ROHU_012195 – Dolichyl-diphosphooligosaccharide--protein glycosyltransferase subunit 1 in Labeo rohita

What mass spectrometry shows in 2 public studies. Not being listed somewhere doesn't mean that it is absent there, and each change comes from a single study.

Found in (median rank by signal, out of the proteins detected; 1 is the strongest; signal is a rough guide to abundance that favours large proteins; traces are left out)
  intestine	no. 130 of 2000 (1 study)
  kidney (Labeo rohita with Edwardsiella tarda)	no. 84 of 660 (1 study)
  kidney	no. 96 of 820 (1 study)